## rpl3l (60S ribosomal protein L3-like) in Salmo salar

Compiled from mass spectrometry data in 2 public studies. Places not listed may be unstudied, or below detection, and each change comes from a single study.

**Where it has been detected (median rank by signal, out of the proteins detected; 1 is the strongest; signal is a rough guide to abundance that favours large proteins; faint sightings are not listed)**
- pituitary gland | #680 of 9400 (1 study)
- skin mucus | #560 of 860 (1 study)
- telencephalon | #3100 of 9700 (1 study)
- optic tectum | #4000 of 9400 (1 study)
- cerebellum | #4500 of 9300 (1 study)